HMGCL Hydroxymethylglutaryl-CoA lyase, mitochondrial in Equus caballus

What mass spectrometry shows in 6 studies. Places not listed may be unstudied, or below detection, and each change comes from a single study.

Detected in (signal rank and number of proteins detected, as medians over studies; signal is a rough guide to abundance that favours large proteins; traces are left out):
• left ventricle: no. 630 of 3600 (2 studies, 460 to 800)
• right ventricle: no. 990 of 4600 (1 study)
• right atrium: no. 980 of 3900 (2 studies, 660 to 1300)
• left atrium: no. 1000 of 3100 (3 studies, 680 to 1100)
• endometrium: no. 1300 of 2000 (1 study)
• superficial digital flexor tendon: no. 2100 of 4600 (1 study)
• common digital extensor tendon: no. 2200 of 3800 (1 study)
• myofibroblasts: no. 2200 of 3200 (1 study)
• deep digital flexor tendon: no. 2600 of 3900 (1 study)